# Pseudomonas phage phiKZ Q8SDF5 – PHIKZ007

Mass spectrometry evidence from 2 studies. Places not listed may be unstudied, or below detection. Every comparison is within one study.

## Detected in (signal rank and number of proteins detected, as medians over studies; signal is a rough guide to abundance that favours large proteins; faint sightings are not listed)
- cultured cells (Pseudomonas aeruginosa with Pseudomonas phage phiKZ) | rank 1300 of 3000 (2 studies, 420 to 2100)

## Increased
- Pseudomonas aeruginosa cells grown in culture | phiKZ infection (5 min) vs uninfected, without Juk | 4.6-fold (n=3)

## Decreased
- Pseudomonas aeruginosa cells grown in culture | Juk-expressing vs Juk-lacking cells, both infected with phiKZ for 5 min | 2.2-fold (n=3)